Ig-like domain-containing protein (LOC715954) in Macaca mulatta

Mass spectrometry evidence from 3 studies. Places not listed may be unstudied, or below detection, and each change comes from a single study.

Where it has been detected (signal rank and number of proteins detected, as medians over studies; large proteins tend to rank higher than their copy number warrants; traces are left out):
- frontal pole | #160 of 6000 (1 study)
- superior temporal gyrus | #260 of 6000 (1 study)
- supramarginal gyrus | #330 of 6200 (1 study)
- entorhinal cortex | #180 of 1300 (1 study)
- primary visual cortex | #270 of 1200 (1 study)
- dorsolateral prefrontal cortex | #280 of 1100 (1 study)
- hypothalamus | #780 of 6100 (1 study)
- hippocampus | #1900 of 5800 (1 study)
- seminal plasma | #1100 of 1600 (1 study)
- lung | #3400 of 6200 (1 study)